# Trypanosoma cruzi Glutamine dependent carbamoyl-phosphate synthase, putative (Tc00.1047053508373.10)

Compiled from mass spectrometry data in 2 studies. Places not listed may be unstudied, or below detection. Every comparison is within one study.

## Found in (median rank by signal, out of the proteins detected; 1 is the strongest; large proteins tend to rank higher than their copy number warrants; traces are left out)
epimastigotes	#660 of 7500 (1 study)
amastigotes	#890 of 4700 (1 study)
trypomastigotes	#950 of 3400 (1 study)
cultured cells	#1000 of 1900 (1 study)